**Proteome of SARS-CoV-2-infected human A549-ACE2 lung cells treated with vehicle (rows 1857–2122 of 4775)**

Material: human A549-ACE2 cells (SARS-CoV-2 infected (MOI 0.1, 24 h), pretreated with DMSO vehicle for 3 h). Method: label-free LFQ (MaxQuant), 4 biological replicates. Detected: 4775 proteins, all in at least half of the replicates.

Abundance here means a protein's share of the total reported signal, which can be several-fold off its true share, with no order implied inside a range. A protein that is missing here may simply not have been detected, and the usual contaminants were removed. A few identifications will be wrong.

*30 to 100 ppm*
ABCB6 (ATP-binding cassette sub-family B member 6)
ABCC3 (ATP-binding cassette sub-family C member 3)
ABHD10 (Palmitoyl-protein thioesterase ABHD10, mitochondrial)
ABHD12 (Lysophosphatidylserine lipase ABHD12)
ABLIM1 (Actin-binding LIM protein 1)
ACAD9 (Complex I assembly factor ACAD9, mitochondrial)
ACOX1 (Peroxisomal acyl-coenzyme A oxidase 1)
ACSS2 (Acetyl-coenzyme A synthetase, cytoplasmic)
ADD1 (Alpha-adducin)
ADI1 (Acireductone dioxygenase)
AGFG2 (Arf-GAP domain and FG repeat-containing protein 2)
AHCYL1 (S-adenosylhomocysteine hydrolase-like protein 1)
AIP (AH receptor-interacting protein)
AKAP13 (A-kinase anchor protein 13)
ALDH16A1 (Aldehyde dehydrogenase family 16 member A1)
ANXA10 (Annexin A10)
APOL2 (Apolipoprotein L2)
ARFGAP2 (ADP-ribosylation factor GTPase-activating protein 2)
ARL2 (ADP-ribosylation factor-like protein 2)
ATP5ME (ATP synthase F(0) complex subunit e, mitochondrial)
ATP6V1G1 (V-type proton ATPase subunit G 1)
ATRX (Transcriptional regulator ATRX)
ATXN2 (Ataxin-2)
AUP1 (Lipid droplet-regulating VLDL assembly factor AUP1)
BCL2L13 (Bcl-2-like protein 13)
BIN1 (Myc box-dependent-interacting protein 1)
BLMH (Bleomycin hydrolase)
BPNT1 (3'(2'),5'-bisphosphate nucleotidase 1)
BRIX1 (Ribosome biogenesis protein BRX1 homolog)
BUD31 (Protein BUD31 homolog)
BYSL (Bystin)
C8orf33 (UPF0488 protein C8orf33)
C9orf78 (Splicing factor C9orf78)
CD55 (Complement decay-accelerating factor)
CD9 (CD9 antigen)
CDC123 (Translation initiation factor eIF2 assembly protein)
CDC42BPB (Serine/threonine-protein kinase MRCK beta)
CDS2 (Phosphatidate cytidylyltransferase 2)
CHCHD2/CHCHD2P9 (Coiled-coil-helix-coiled-coil-helix domain-containing protein 2)
CHLSN (Protein cholesin)
CLNS1A (Methylosome subunit pICln)
CLPB (Mitochondrial disaggregase)
COA6 (Cytochrome c oxidase assembly factor 6 homolog)
COL18A1 (Collagen alpha-1(XVIII) chain)
COMT (Catechol O-methyltransferase)
COPZ1 (Coatomer subunit zeta-1)
COQ9 (Ubiquinone biosynthesis protein COQ9, mitochondrial)
CPPED1 (Serine/threonine-protein phosphatase CPPED1)
CRAT (Carnitine O-acetyltransferase)
CRK (Adapter molecule crk)
CSNK2A2 (Casein kinase II subunit alpha')
CTSA (Lysosomal protective protein)
CTSZ (Cathepsin Z)
CUL3 (Cullin-3)
CUL4A (Cullin-4A)
CUTA (Protein CutA)
DAG1 (Dystroglycan 1)
DDAH2 (Putative hydrolase DDAH2)
DDRGK1 (DDRGK domain-containing protein 1)
DDX41 (Probable ATP-dependent RNA helicase DDX41)
DFFA (DNA fragmentation factor subunit alpha)
DHCR24 (Delta(24)-sterol reductase)
DHX16 (Pre-mRNA-splicing factor ATP-dependent RNA helicase DHX16)
DNAJB12 (DnaJ homolog subfamily B member 12)
DPM1 (Dolichol-phosphate mannosyltransferase subunit 1)
DPY30 (Protein dpy-30 homolog)
DUSP3 (Dual specificity protein phosphatase 3)
DYNLL2 (Dynein light chain 2, cytoplasmic)
ECHDC1 (Ethylmalonyl-CoA decarboxylase)
EEF1E1 (Eukaryotic translation elongation factor 1 epsilon-1)
EHBP1L1 (EH domain-binding protein 1-like protein 1)
EHD4 (EH domain-containing protein 4)
ENOPH1 (Enolase-phosphatase E1)
EPN1 (Epsin-1)
ERGIC1 (Endoplasmic reticulum-Golgi intermediate compartment protein 1)
FAHD1 (Oxaloacetate tautomerase FAHD1, mitochondrial)
FHL1 (Four and a half LIM domains protein 1)
FIS1 (Mitochondrial fission 1 protein)
FMNL1 (Formin-like protein 1)
FMR1 (Fragile X messenger ribonucleoprotein 1)
FNDC3B (Fibronectin type III domain-containing protein 3B)
FOXK1 (Forkhead box protein K1)
GAA (Lysosomal alpha-glucosidase)
GALNT7 (N-acetylgalactosaminyltransferase 7)
GFUS (GDP-L-fucose synthase)
GINS3 (DNA replication complex GINS protein PSF3)
GMFB (Glia maturation factor beta)
GNG5 (Guanine nucleotide-binding protein G(I)/G(S)/G(O) subunit gamma-5)
GNPNAT1 (Glucosamine 6-phosphate N-acetyltransferase)
GNS (N-acetylglucosamine-6-sulfatase)
GOLGA5 (Golgin subfamily A member 5)
GPC1 (Glypican-1)
GPHN (Gephyrin)
HAT1 (Histone acetyltransferase type B catalytic subunit)
HDGFL2 (Hepatoma-derived growth factor-related protein 2)
HMBS (Porphobilinogen deaminase)
HMGCL (Hydroxymethylglutaryl-CoA lyase, mitochondrial)
IDH3G (Isocitrate dehydrogenase [NAD] subunit gamma, mitochondrial)
IGBP1 (Immunoglobulin-binding protein 1)
ILVBL (2-hydroxyacyl-CoA lyase 2)
IMPA1 (Inositol monophosphatase 1)
IQGAP3 (Ras GTPase-activating-like protein IQGAP3)
IRF2BP2 (Interferon regulatory factor 2-binding protein 2)
KDM3B (Lysine-specific demethylase 3B)
KIAA1217 (Sickle tail protein homolog)
KIF2A (Kinesin-like protein KIF2A)
KPNA1 (Importin subunit alpha-5)
LACTB (Serine beta-lactamase-like protein LACTB, mitochondrial)
LEMD2 (LEM domain-containing protein 2)
LIMA1 (LIM domain and actin-binding protein 1)
LIMS1 (LIM and senescent cell antigen-like-containing domain protein 1)
LRBA (Lipopolysaccharide-responsive and beige-like anchor protein)
LRRFIP2 (Leucine-rich repeat flightless-interacting protein 2)
LSM12 (Protein LSM12)
LSM14A (Protein LSM14 homolog A)
LYPLA2 (Acyl-protein thioesterase 2)
MALT1 (Mucosa-associated lymphoid tissue lymphoma translocation protein 1)
MAP2K1 (Dual specificity mitogen-activated protein kinase kinase 1)
MBNL1 (Muscleblind-like protein 1)
MCU (Calcium uniporter protein, mitochondrial)
METTL1 (tRNA (guanine-N(7)-)-methyltransferase)
METTL16 (RNA N(6)-adenosine-methyltransferase METTL16)
MFF (Mitochondrial fission factor)
MGME1 (Mitochondrial genome maintenance exonuclease 1)
MLPH (Melanophilin)
MRPL1 (Large ribosomal subunit protein uL1m)
MRPL10 (Large ribosomal subunit protein uL10m)
MRPL19 (Large ribosomal subunit protein bL19m)
MRPL39 (Large ribosomal subunit protein mL39)
MRPL9 (Large ribosomal subunit protein bL9m)
MRPS7 (Small ribosomal subunit protein uS7m)
MTX2 (Metaxin-2)
MYEF2 (Myelin expression factor 2)
NBN (Nibrin)
NCLN (BOS complex subunit NCLN)
NDE1 (Nuclear distribution protein nudE homolog 1)
NDUFA5 (NADH dehydrogenase [ubiquinone] 1 alpha subcomplex subunit 5)
NDUFA6 (NADH dehydrogenase [ubiquinone] 1 alpha subcomplex subunit 6)
NDUFA8 (NADH dehydrogenase [ubiquinone] 1 alpha subcomplex subunit 8)
NDUFB11 (NADH dehydrogenase [ubiquinone] 1 beta subcomplex subunit 11, mitochondrial)
NDUFB9 (NADH dehydrogenase [ubiquinone] 1 beta subcomplex subunit 9)
NDUFS4 (NADH dehydrogenase [ubiquinone] iron-sulfur protein 4, mitochondrial)
NDUFV3 (NADH dehydrogenase [ubiquinone] flavoprotein 3, mitochondrial)
NEDD8 (Ubiquitin-like protein NEDD8)
NHP2 (H/ACA ribonucleoprotein complex subunit 2)
NKRF (NF-kappa-B-repressing factor)
NMES1 (Normal mucosa of esophagus-specific gene 1 protein)
NOL6 (Nucleolar protein 6)
NOP16 (Nucleolar protein 16)
NUP35 (Nucleoporin NUP35)
NUP37 (Nucleoporin Nup37)
OCIAD1 (OCIA domain-containing protein 1)
OGA (Protein O-GlcNAcase)
OGFR (Opioid growth factor receptor)
OPTN (Optineurin)
OXA1L (Mitochondrial inner membrane protein OXA1L)
P3H1 (Prolyl 3-hydroxylase 1)
P4HA1 (Prolyl 4-hydroxylase subunit alpha-1)
PALS1 (Protein PALS1)
PDCL3 (Phosducin-like protein 3)
PDHX (Pyruvate dehydrogenase protein X component, mitochondrial)
PEA15 (Astrocytic phosphoprotein PEA-15)
PFDN4 (Prefoldin subunit 4)
PFKFB3 (6-phosphofructo-2-kinase/fructose-2,6-bisphosphatase 3)
PGM3 (Phosphoacetylglucosamine mutase)
PHKA1 (Phosphorylase b kinase regulatory subunit alpha, skeletal muscle isoform)
PIN4 (Peptidyl-prolyl cis-trans isomerase NIMA-interacting 4)
PLOD1 (Procollagen-lysine,2-oxoglutarate 5-dioxygenase 1)
PLOD3 (Multifunctional procollagen lysine hydroxylase and glycosyltransferase LH3)
PNPO (Pyridoxine-5'-phosphate oxidase)
POLD1 (DNA polymerase delta catalytic subunit)
POLDIP3 (Polymerase delta-interacting protein 3)
POLR1C (DNA-directed RNA polymerases I and III subunit RPAC1)
POLR2E (DNA-directed RNA polymerases I, II, and III subunit RPABC1)
POP1 (Ribonucleases P/MRP protein subunit POP1)
PPP2R5D (Serine/threonine-protein phosphatase 2A 56 kDa regulatory subunit delta isoform)
PPP4R2 (Serine/threonine-protein phosphatase 4 regulatory subunit 2)
PPP4R3A (Serine/threonine-protein phosphatase 4 regulatory subunit 3A)
PRKAA1 (5'-AMP-activated protein kinase catalytic subunit alpha-1)
PRMT3 (Protein arginine N-methyltransferase 3)
PRPF4 (U4/U6 small nuclear ribonucleoprotein Prp4)
PTPN1 (Tyrosine-protein phosphatase non-receptor type 1)
PTPN12 (Tyrosine-protein phosphatase non-receptor type 12)
PTPN23 (Tyrosine-protein phosphatase non-receptor type 23)
PUS7 (Pseudouridylate synthase 7 homolog)
PYCR2 (Pyrroline-5-carboxylate reductase 2)
QDPR (Dihydropteridine reductase)
QNG1 (Queuosine 5'-phosphate N-glycosylase/hydrolase)
RAB1B/RAB1C (Ras-related protein Rab-1B)
RAB21 (Ras-related protein Rab-21)
RAB35 (Ras-related protein Rab-35)
RAB3GAP2 (Rab3 GTPase-activating protein non-catalytic subunit)
RACGAP1 (Rac GTPase-activating protein 1)
RAD18 (E3 ubiquitin-protein ligase RAD18)
RAD21 (Double-strand-break repair protein rad21 homolog)
RALA (Ras-related protein Ral-A)
RANBP3 (Ran-binding protein 3)
RAP2B (Ras-related protein Rap-2b)
RAVER1 (Ribonucleoprotein PTB-binding 1)
RBM27 (RNA-binding protein 27)
RDH14 (Retinol dehydrogenase 14)
RHEB (GTP-binding protein Rheb)
RIC8A (Chaperone Ric-8A)
RTF2 (Replication termination factor 2)
RTN1 (Reticulon-1)
SARS2 (Serine--tRNA ligase, mitochondrial)
SCO1 (Protein SCO1 homolog, mitochondrial)
SDC1 (Syndecan-1)
SEC24B (Protein transport protein Sec24B)
SEC61A1/SEC61A2 (Protein transport protein Sec61 subunit alpha isoform 1)
SETD3 (Actin-histidine N-methyltransferase)
SHC1 (SHC-transforming protein 1)
SKIC3 (Superkiller complex protein 3)
SLC4A1AP (Kanadaptin)
SLC4A2 (Anion exchange protein 2)
SMAP (Small acidic protein)
SMNDC1 (Survival of motor neuron-related-splicing factor 30)
SMU1 (WD40 repeat-containing protein SMU1)
SPAG7 (Sperm-associated antigen 7)
SPART (Spartin)
SPATS2L (SPATS2-like protein)
SPCS2 (Signal peptidase complex subunit 2)
SRP19 (Signal recognition particle 19 kDa protein)
SRSF4 (Serine/arginine-rich splicing factor 4)
SWAP70 (Switch-associated protein 70)
TACO1 (Translational activator of cytochrome c oxidase 1)
TAX1BP1 (Tax1-binding protein 1)
TBL1XR1 (F-box-like/WD repeat-containing protein TBL1XR1)
TFB2M (Dimethyladenosine transferase 2, mitochondrial)
TGOLN2 (Trans-Golgi network integral membrane protein 2)
THOC1 (THO complex subunit 1)
TK1 (Thymidine kinase, cytosolic)
TMED1 (Transmembrane emp24 domain-containing protein 1)
TMEM109 (Voltage-gated monoatomic cation channel TMEM109)
TMEM245 (Transmembrane protein 245)
TNS4 (Tensin-4)
TOLLIP (Toll-interacting protein)
TRA2A (Transformer-2 protein homolog alpha)
TRIP6 (Thyroid receptor-interacting protein 6)
TRMT1L (tRNA (guanine(27)-N(2))-dimethyltransferase)
TRMT5 (tRNA (guanine(37)-N(1))-methyltransferase)
TSG101 (Tumor susceptibility gene 101 protein)
TUBB2B (Tubulin beta-2B chain)
TXNDC12 (Thioredoxin domain-containing protein 12)
UBA3 (NEDD8-activating enzyme E1 catalytic subunit)
UBE2C (Ubiquitin-conjugating enzyme E2 C)
UBE3A (Ubiquitin-protein ligase E3A)
UCK2 (Uridine-cytidine kinase 2)
UGT1A6 (UDP-glucuronosyltransferase 1A6)
UPP1 (Uridine phosphorylase 1)
UTP14A (U3 small nucleolar RNA-associated protein 14 homolog A)
UTP18 (U3 small nucleolar RNA-associated protein 18 homolog)
VPS13C (Intermembrane lipid transfer protein VPS13C)
VRK1 (Serine/threonine-protein kinase VRK1)
WBP2 (WW domain-binding protein 2)
WDR11 (WD repeat-containing protein 11)
WDR44 (WD repeat-containing protein 44)
XPNPEP1 (Xaa-Pro aminopeptidase 1)
XPOT (Exportin-T)
YME1L1 (ATP-dependent zinc metalloprotease YME1L1)
YTHDF2 (YTH domain-containing family protein 2)
ZC3H14 (Zinc finger CCCH domain-containing protein 14)
ZCCHC8 (Zinc finger CCHC domain-containing protein 8)
ZMPSTE24 (CAAX prenyl protease 1 homolog)
ZNRD2 (Protein ZNRD2)
ZPR1 (Zinc finger protein ZPR1)